acnA (Aconitate hydratase), Bordetella pertussis

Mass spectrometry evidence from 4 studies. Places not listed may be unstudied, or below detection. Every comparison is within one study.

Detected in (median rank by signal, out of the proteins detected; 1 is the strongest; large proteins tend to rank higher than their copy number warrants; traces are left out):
- cultured cells  no. 36 of 1500 (4 studies, 17 to 160)

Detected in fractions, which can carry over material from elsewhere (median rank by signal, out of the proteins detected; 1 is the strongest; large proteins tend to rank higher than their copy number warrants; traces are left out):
- cultured cells, culture medium  no. 80 of 710 (1 study)

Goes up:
- hfq deletion vs wild type, both in iron-depleted medium — Bordetella pertussis Tohama I cultured in Steiner-Scholte medium — 2.4-fold (n=4)

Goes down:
- iron-depleted vs iron-replete medium, wild type — Bordetella pertussis Tohama I cultured in Steiner-Scholte medium — 7.3-fold (n=4)
- iron-depleted vs iron-replete medium, hfq mutant — Bordetella pertussis Tohama I cultured in Steiner-Scholte medium — 2.7-fold (n=4)
- JN1 rplN 5'-UTR mutant vs wild type — Bordetella pertussis Tohama I bacterial cells grown in Stainer-Scholte medium — 2-fold (n=3)